Bacteroides thetaiotaomicron BT_2783, Transcriptional regulator

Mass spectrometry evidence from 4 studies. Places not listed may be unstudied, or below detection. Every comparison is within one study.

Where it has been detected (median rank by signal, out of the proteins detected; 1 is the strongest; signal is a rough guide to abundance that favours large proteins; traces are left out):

• cultured cells	no. 650 of 1900 (4 studies, 530 to 950)
• cultured cells (Bacteroides thetaiotaomicron with Agathobacter rectalis)	no. 680 of 2000 (1 study)

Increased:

• Bacteroides thetaiotaomicron VPI-5482 cultures in minimal medium | yeast protein vs glucose as sole carbon source | 2-fold (n=3)
• whole cells of Bacteroides thetaiotaomicron VPI-5482 | rokA (glucokinase) deletion vs wild type | 1.6-fold (n=5)

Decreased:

• Bacteroides thetaiotaomicron VPI-5482 cultures in minimal medium | egg-white protein vs yeast protein as sole carbon source | 1.9-fold (n=4)
• whole cells of Bacteroides thetaiotaomicron VPI-5482 | BT1221 (G6PDH) deletion vs wild type | 1.8-fold (n=6)